Eloa – Elongin-A, Mus musculus

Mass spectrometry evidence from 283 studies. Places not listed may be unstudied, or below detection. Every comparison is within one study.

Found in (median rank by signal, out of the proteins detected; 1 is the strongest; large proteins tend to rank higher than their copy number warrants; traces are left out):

• lymph node T cells	no. 1300 of 7000 (1 study)
• induced regulatory T cells	no. 920 of 3800 (1 study)
• embryo head	no. 1400 of 7400 (1 study)
• Th17 cells	no. 1200 of 4600 (2 studies, 550 to 1800)
• lung tumor	no. 1200 of 4400 (1 study)
• posterior presomitic mesoderm	no. 1500 of 7400 (1 study)
• hepatocytes	no. 1500 of 6600 (3 studies, 1400 to 3300)
• J774A.1 cells	no. 1600 of 5900 (1 study)
• immortalized bone marrow-derived macrophages	no. 1400 of 4300 (4 studies, 1100 to 2000)
• BMA3.1A7 cells	no. 1600 of 5500 (1 study)
• pancreas	no. 1900 of 7900 (1 study)
• blood progenitor cells	no. 2000 of 8300 (1 study)
• T cells	no. 1800 of 6100 (3 studies, 1200 to 2200)
• Th2 cells	no. 1900 of 7200 (2 studies, 1700 to 2100)
• naive CD4+ T cells	no. 1500 of 4200 (2 studies, 1400 to 1500)
• round spermatids	no. 1900 of 7000 (1 study)
• MutuDC cells	no. 1800 of 6400 (1 study)
• colon epithelium (Mus musculus with Citrobacter rodentium)	no. 1800 of 6300 (1 study)
• bone marrow-derived macrophages	no. 2000 of 6200 (7 studies, 750 to 4000)
• leukemia stem cells	no. 2000 of 6100 (2 studies, 1600 to 2300)
• MEF cells	no. 1900 of 5100 (1 study)
• naive CD8+ T cells	no. 1800 of 4700 (2 studies, 1700 to 2000)
• lung neutrophils	no. 1600 of 3800 (1 study)
• spinal cord stem cell cultures	no. 1900 of 4900 (1 study)
• MH22a cells	no. 2200 of 6300 (1 study)
• AML cells	no. 2100 of 5600 (1 study)
• Neuro-2a cells	no. 2400 of 6900 (3 studies, 1700 to 3500)
• embryonic fibroblasts	no. 2300 of 6600 (14 studies, middle half 1900 to 2800)
• CD4+ T cells	no. 2400 of 7100 (5 studies, 1400 to 2900)
• E0771 cells	no. 2200 of 6000 (1 study)
• femur	no. 2300 of 6200 (1 study)
• ML-1 cells	no. 2400 of 7000 (1 study)
• bone marrow monocytes	no. 1900 of 4100 (1 study)
• spleen B cells	no. 2200 of 5900 (2 studies, 2100 to 2300)
• inhibitory forebrain neurons	no. 1800 of 3800 (1 study)
• thymus	no. 2600 of 8000 (1 study)
• activated B cells	no. 2600 of 7800 (2 studies, 1900 to 3300)
• bone marrow inflammatory monocytes	no. 2400 of 6700 (1 study)
• cortical neurons	no. 2500 of 7000 (2 studies, 2300 to 2600)
• diaphragm	no. 2300 of 6100 (1 study)
• B16-F10 cells	no. 2600 of 7400 (1 study)
• bone marrow neutrophils	no. 1900 of 3800 (2 studies, 1700 to 2000)
• spinal cord neural stem cells	no. 2200 of 5400 (1 study)
• pelvis	no. 2400 of 6100 (1 study)
• Hoxb8-FL cells	no. 1600 of 2600 (1 study)
• CD8+ T cells	no. 2500 of 6700 (12 studies, middle half 2200 to 3000)
• pancreatic islets	no. 2900 of 8400 (3 studies, 2800 to 4000)
• Paneth cells (Mus musculus with Salmonella enterica)	no. 2100 of 4600 (1 study)
• mini-oocytes	no. 2500 of 6000 (1 study)
• microglia	no. 2600 of 6300 (7 studies, 1400 to 3000)
• fibroblasts	no. 2600 of 6400 (2 studies, 2300 to 3000)
• blood basophils	no. 2000 of 3700 (1 study)
• primary neurons	no. 3200 of 9200 (1 study)
• forearm bone	no. 2600 of 6400 (1 study)
• colon epithelial cells	no. 2500 of 5800 (4 studies, 1600 to 3200)
• macrophages	no. 2400 of 5500 (2 studies, 2300 to 2600)
• Paneth cells	no. 2300 of 4600 (1 study)
• C2C12 cells	no. 2900 of 7200 (1 study)
• IMG microglial cells	no. 3000 of 7700 (2 studies, 2200 to 3800)
• RAW264.7 cells	no. 2400 of 5100 (4 studies, 1300 to 3100)
• bone marrow pro/pre-B cells	no. 2200 of 4200 (1 study)
• mast cells	no. 2800 of 6600 (1 study)
• Ba/F3 cells	no. 2500 of 5300 (2 studies, 2500 to 2600)
• NIH-3T3 cells	no. 2700 of 6200 (4 studies, 2500 to 4200)
• cytotoxic T cells	no. 2800 of 6600 (5 studies, 1600 to 3100)
• retina	no. 2700 of 5900 (6 studies, 830 to 3500)
• spermatocytes	no. 2900 of 7000 (1 study)
• natural killer cells	no. 2400 of 4600 (2 studies, 1800 to 3000)
• B cells	no. 2800 of 6000 (3 studies, 1400 to 3100)
• peritoneal exudate cells	no. 2500 of 4700 (1 study)
• lineage-negative bone marrow cells	no. 2300 of 4000 (1 study)
• intestinal crypts	no. 2300 of 4100 (1 study)
• immortalized macrophages	no. 2500 of 4900 (1 study)
• anterior presomitic mesoderm	no. 3100 of 7500 (1 study)
• hematopoietic progenitor cells	no. 2900 of 6600 (1 study)
• peritoneal mast cells	no. 2500 of 4700 (1 study)
• NSC-34 cells	no. 2900 of 6300 (1 study)
• B16 cells	no. 2700 of 5600 (1 study)
• marginal zone B cells	no. 2600 of 4900 (1 study)
• splenic marginal zone B cells	no. 2600 of 4900 (1 study)
• synovial fluid cells	no. 2100 of 3100 (1 study)
• liver	no. 3000 of 6100 (30 studies, middle half 2400 to 3600)
• Hoxb8-derived macrophages	no. 2700 of 5100 (2 studies, 2100 to 3400)
• kidney	no. 3200 of 6800 (5 studies, 1900 to 5300)
• BV-2 cells	no. 3000 of 6200 (3 studies, 1600 to 3200)
• heart left ventricle	no. 2600 of 4700 (2 studies, 2400 to 2900)
• heart	no. 2700 of 4800 (2 studies, 2300 to 3100)
• activated CD4+ T cells	no. 2600 of 4600 (2 studies, 1900 to 3400)
• forebrain excitatory neurons	no. 2700 of 4700 (1 study)
• spinal cord macrophages	no. 3600 of 8400 (1 study)
• somites	no. 3400 of 7500 (1 study)
• striatum	no. 3800 of 8800 (1 study)
• pancreatic cancer cells	no. 3400 of 7100 (1 study)
• Hoxb8 progenitor cells	no. 2800 of 4800 (1 study)
• γδT17 cells	no. 3100 of 6100 (1 study)
• preMegE bone marrow progenitors	no. 2600 of 4200 (1 study)
• liver sinusoidal endothelial cells	no. 3300 of 6500 (1 study)
• CGR8 cells	no. 3200 of 6000 (1 study)
• KP-1 cells	no. 2500 of 3600 (1 study)
• mIMCD-3 cells	no. 2800 of 4700 (1 study)
• GT1-7 cells	no. 2700 of 4200 (1 study)
• spleen	no. 3700 of 7900 (6 studies, 1200 to 3900)
• forebrain	no. 3600 of 7600 (1 study)
• preCFU-E bone marrow progenitors	no. 2800 of 4400 (1 study)
• neural retina	no. 3100 of 5300 (1 study)
• embryonic stem cells	no. 3300 of 5900 (14 studies, middle half 3100 to 3900)
• cortical neurons (Mus musculus with West Nile virus)	no. 3000 of 4800 (1 study)
• glomerulus	no. 3400 of 6300 (3 studies, 2600 to 4600)
• spermatogonia	no. 3700 of 7300 (1 study)
• brown adipose tissue	no. 3500 of 6600 (2 studies, 3000 to 4000)
• peritoneal macrophages	no. 3600 of 6800 (1 study)
• LLC cells	no. 3200 of 5500 (1 study)
• cancer-associated fibroblasts	no. 3200 of 5500 (1 study)
• embryo	no. 3200 of 5400 (2 studies, 2900 to 3500)
• brain	no. 3900 of 8000 (6 studies, 2500 to 5000)
• embryonic cerebral cortex	no. 3500 of 6200 (2 studies, 2800 to 4100)
• colon	no. 4300 of 9400 (2 studies, 3900 to 4700)
• left ventricle	no. 3100 of 4900 (1 study)
• podocytes	no. 3800 of 7400 (1 study)
• preosteoclasts	no. 3300 of 5600 (1 study)
• gastruloids	no. 3300 of 5500 (1 study)
• intestinal organoids	no. 3100 of 4600 (1 study)
• blastocyst	no. 3300 of 5200 (2 studies, 2900 to 3700)
• paw skin	no. 3800 of 6900 (2 studies, 3600 to 4000)
• LM3 cells	no. 3500 of 5800 (1 study)
• visceral adipose tissue	no. 4400 of 8700 (1 study)
• cortical astrocytes	no. 3900 of 6500 (1 study)
• MII oocytes	no. 3500 of 5200 (2 studies, 3400 to 3600)
• glomeruli	no. 4700 of 9700 (1 study)
• small intestine epithelium	no. 3300 of 4900 (1 study)
• head	no. 3700 of 5800 (1 study)
• neuroblastoma tumor	no. 4400 of 8200 (2 studies, 3400 to 5300)
• proximal colon	no. 3700 of 5900 (1 study)
• tenocytes	no. 3800 of 6200 (1 study)
• hepatoma cells	no. 4500 of 8600 (1 study)
• bEnd.3 cells	no. 3600 of 5300 (2 studies, 3300 to 3800)
• primary myoblasts	no. 3500 of 5000 (2 studies, 2800 to 4100)
• ovary	no. 3800 of 5900 (1 study)
• blood myeloid cells	no. 3800 of 6000 (1 study)
• right atrium	no. 3600 of 5500 (1 study)
• pluripotent stem cells	no. 4100 of 7000 (1 study)
• subcutaneous adipose tissue	no. 4600 of 8700 (1 study)
• cultured microglia	no. 4200 of 7000 (1 study)
• lung	no. 4000 of 6500 (6 studies, 1800 to 5200)
• cardiac outflow tract	no. 4000 of 6200 (1 study)
• muscle stem cells	no. 3900 of 5900 (2 studies, 3400 to 4400)
• distal colon	no. 3900 of 6000 (1 study)
• kidney glomerulus	no. 4800 of 8800 (1 study)
• testis	no. 4800 of 8600 (3 studies, 3900 to 5000)
• thalamus	no. 5000 of 8800 (1 study)
• ileum	no. 4100 of 6100 (1 study)
• hippocampus	no. 4900 of 8400 (1 study)
• splenic red pulp macrophages	no. 4300 of 6400 (1 study)
• intestine	no. 4800 of 7800 (2 studies, 4500 to 5000)
• cerebral cortex	no. 4400 of 6800 (3 studies, 3400 to 5500)
• intestinal epithelial cells	no. 4600 of 7300 (1 study)
• hippocampal neurons	no. 4800 of 8000 (1 study)
• stomach	no. 4800 of 7700 (1 study)
• N9 microglia	no. 4400 of 6300 (1 study)
• brain endothelial cells	no. 4700 of 7200 (1 study)
• MIN6 cells	no. 5200 of 8300 (1 study)
• sciatic nerve	no. 4900 of 7200 (2 studies)
• gonadal white adipocytes	no. 5300 of 7600 (1 study)

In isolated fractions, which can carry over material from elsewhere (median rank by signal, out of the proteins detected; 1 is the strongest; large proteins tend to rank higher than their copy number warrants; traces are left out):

• embryonic stem cells, chromatin	no. 1300 of 7900 (1 study)
• early differentiated embryonic stem cells, chromatin	no. 1100 of 4200 (1 study)
• liver, nuclear extract	no. 1600 of 6500 (1 study)
• hippocampus, cytosol	no. 1900 of 7800 (1 study)
• bone marrow, cytoplasm	no. 2000 of 8000 (1 study)
• cerebral cortex, cytosol	no. 2000 of 8200 (1 study)
• bone marrow, membranes	no. 2500 of 8500 (1 study)

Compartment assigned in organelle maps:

• nucleus	liver

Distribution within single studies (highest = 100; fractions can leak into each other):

• liver 100, kidney 66, brain 47
• microglia 100, BV-2 cells 21, cultured microglia 9
• liver 100, kidney 63, brain 56

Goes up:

• anti-CD40 + IL-4 (40 h) vs naive, in B cells purified from lymph nodes of adult C57BL/6 mice: 1.6× (n=3)
• wild-type C. rodentium-attached cells (6 dpi) vs uninfected, in EpCAM+ colonic epithelial cells sorted from distal colon of C57BL/6 mice: 2× (n=3)
• CRM12 C. rodentium-attached cells (6 dpi) vs uninfected, in EpCAM+ colonic epithelial cells sorted from distal colon of C57BL/6 mice: 1.8× (n=3)
• C. rodentium-attached vs non-attached cells, wild-type infection at 6 dpi, in EpCAM+ colonic epithelial cells sorted from distal colon of C57BL/6 mice: 1.4× (n=3)
• C. rodentium-attached vs non-attached cells, CRM12 infection at 6 dpi, in EpCAM+ colonic epithelial cells sorted from distal colon of C57BL/6 mice: 1.4× (n=3)
• 96 h vs 0 h, in mouse embryonic stem cell-derived gastruloids: 1.6× (n=3)
• 72 h vs 0 h, in mouse embryonic stem cell-derived gastruloids: 1.5× (n=3)
• Pam3CSK4 priming then transfected Kdo2-lipid A vs untreated, in immortalized bone-marrow-derived macrophages from mice: 3.6× (n=3)
• wild-type Citrobacter rodentium infection vs uninfected, in intestinal epithelial cells isolated from the colon of mice: 1.6× (n=2)
• Foxn1 overexpression vs GFP control, both in hypoxia, in cultured mouse keratinocytes co-cultured with dermal fibroblasts: 1.7×
• late 2-cell embryo vs late 1-cell embryo, in mouse oocytes and preimplantation embryos: 2.3× (n=3)
• IL-4 and IL-33 vs untreated, in cultured primary mouse mast cells: 1.5× (n=4)
• osmotic stress (sucrose 450 mosm/L, 24 h) vs control medium, both mock transfected, in mouse embryonic fibroblast (MEF) cells: 1.8× (n=5)
• osmotic stress (sucrose 450 mosm/L, 24 h) vs control medium, both Bpgm knockdown, in mouse embryonic fibroblast (MEF) cells: 1.7× (n=5)
• tirapazamine-resistant subline (kept in 5 µM tirapazamine) vs parental line, in mouse MH22a hepatoma cells: 1.3× (n=3)
• zygotene vs leptotene spermatocytes, in sorted male germ cells from mouse testis: 2.1× (n=3)

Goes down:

• Compound 27 Elovl1 inhibitor (5 days) vs vehicle, in cytoplasmic fraction of bone marrow cells from INR leukemic mice co-cultured with bone marrow endothelial cells: 1.6× (n=3)
• leukemia with homozygous mutant IL7R vs control pro/pre-B cells, in sorted CD45-intermediate B220-intermediate IgM-negative pro- and pre-B cell precursors from bone marrow of mice: 1.6× (n=3)
• 4 weeks vs 1 week of age, in brain of C57BL/6J mice: 1.7× (n=9)
• NMDA-induced chemical LTD vs untreated, in primary cortical neurons cultured from E16.5 C57BL/6 mouse embryos: 1.4× (n=4)
• day 3 vs day 0 of reprogramming, CYLD-deficient, in mouse embryonic fibroblasts and early iPSC colonies during reprogramming with Yamanaka factors: 1.5× (n=3)
• late 1-cell embryo vs MII oocyte, in mouse oocytes and preimplantation embryos: 3.1× (n=3)
• postnatal day 15 vs day 10, in oocytes isolated from mouse ovaries: 2.3× (n=6)
• beta-cell Vps41 knockout vs floxed control, in pancreatic islets of female mice: 1.9× (n=3)
• 24 h 2D culture of primary hepatocytes vs whole liver, in primary hepatocytes isolated from liver of adult male C57BL/6NTac mice and 2D-cultured vs liver of adult male C57BL/6NTac mice: 1.7× (n=8)

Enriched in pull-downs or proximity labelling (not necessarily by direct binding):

• HA-IKZF1 wild-type pull-down vs control cells pull-down, in anti-HA pull-downs from mouse B3 pre-B cells: 31× (n=3)
• anti-MYT1L pull-down vs IgG control, in wild-type mice, in immunoprecipitates from brain hemispheres of newborn (P0) mice: quantified only in WT MYT1L IP (n=3)
• anti-MYT1L pull-down vs IgG control, in heterozygous Myt1l mutant mice, in immunoprecipitates from brain hemispheres of newborn (P0) mice: quantified only in HET MYT1L IP (n=3)
• anti-MYT1L pull-down vs IgG control, in homozygous Myt1l mutant mice, in immunoprecipitates from brain hemispheres of newborn (P0) mice: quantified only in HOM MYT1L IP (n=3)
• flow-sorted mitotic chromosomes vs mitotic lysate pellet, in mitotic lysate pellet of metaphase-arrested mouse E14Tg2a embryonic stem cells: 6× (n=3)
• MCM2-TurboID pull-down vs control, in streptavidin pull-downs of biotinylated proteins from S-phase synchronized mouse NIH3T3 cells: quantified only in MCM2 (n=2)
• POLE3-TurboID pull-down vs control, in streptavidin pull-downs of biotinylated proteins from S-phase synchronized mouse NIH3T3 cells: quantified only in POLE3 (n=2)
• POLE4-TurboID pull-down vs control, in streptavidin pull-downs of biotinylated proteins from S-phase synchronized mouse NIH3T3 cells: quantified only in POLE4 (n=2)
• Biotin-pd7SK pull-down vs scrambled Biotin-scr control, in streptavidin pull-downs with biotinylated RNA oligonucleotides from lysate of mouse NSC-34 cells: 27× (n=3)

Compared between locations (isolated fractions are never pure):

• kidney vs brain, in Mus musculus: 1.4× higher (n=2)
• kidney vs liver, ZT4, in Mus musculus nuclear extract: 1.7× lower (n=3)
• liver vs brain, in Mus musculus: 2.1× higher (n=2)
• liver vs brain, in Mus musculus: 1.8× higher (n=2)
• lung vs liver, ZT7, in Mus musculus nuclear extract: 3.3× lower (n=3)
• pDC vs cDC1, in Mus musculus: 1.7× lower (n=4)

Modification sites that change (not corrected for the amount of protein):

• S125 phosphorylation (Q8CB77): JAK2 V617F vs wild-type JAK2, both untreated, in mouse Ba/F3 pro-B cells expressing JAK2: 2.2× lower (n=4)
• S125 phosphorylation (Q8CB77): EPO vs untreated, wild-type JAK2, in mouse Ba/F3 pro-B cells expressing JAK2: 2.7× lower (n=4)
• S309 phosphorylation (Q8CB77): Ybx1 shRNA knockdown vs non-targeting shRNA, in mouse Ba/F3 pro-B cells expressing JAK2 V617F: 1.5× lower (n=4)
• S309 phosphorylation (Q8CB77): TrkC D240A;D242A knock-in vs wild type, in cortex of 4-6 week-old mice: 1.5× lower (n=4)
• S424 phosphorylation (Q8CB77): acetylcholine (30 min) vs untreated, in isolated pancreatic islets of mice: 3× higher (n=3)
• S515 phosphorylation (Q8CB77): 32 °C vs 37 °C, both in 350 mOsm/l medium, in quiescent primary lung fibroblasts from mice, grown to confluence in culture: 1.5× lower (n=2)
• S82 phosphorylation (Q8CB77): ruxolitinib and EPO vs EPO alone, wild-type JAK2, in mouse Ba/F3 pro-B cells expressing JAK2: 1.9× lower (n=4)
• S82 phosphorylation (Q8CB77): Ybx1 shRNA knockdown vs non-targeting shRNA, in mouse Ba/F3 pro-B cells expressing JAK2 V617F: 1.6× lower (n=4)
• S82 phosphorylation (Q8CB77): 450 mOsm/l medium vs 350 mOsm/l control, both at 37 °C, in quiescent primary lung fibroblasts from mice, grown to confluence in culture: 1.7× lower (n=2)
• T425 phosphorylation (Q8CB77): acetylcholine (30 min) vs untreated, in isolated pancreatic islets of mice: 2.7× higher (n=3)